**Macaca mulatta RBKS (Ribokinase)**

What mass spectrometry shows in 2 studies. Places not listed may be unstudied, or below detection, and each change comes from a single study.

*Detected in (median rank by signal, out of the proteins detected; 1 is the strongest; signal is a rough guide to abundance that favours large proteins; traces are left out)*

* kidney	rank 1200 of 5900 (1 study)
* liver	rank 2000 of 4900 (1 study)
* seminal plasma	rank 1200 of 1600 (1 study)
* thyroid gland	rank 2400 of 5000 (1 study)
* adrenal gland	rank 2800 of 7100 (1 study)
* pancreas	rank 2600 of 5300 (1 study)
* pituitary gland	rank 3100 of 7200 (1 study)
* duodenum	rank 3100 of 5900 (1 study)
* skin of back	rank 3200 of 5300 (1 study)
* fallopian tube	rank 3600 of 6400 (1 study)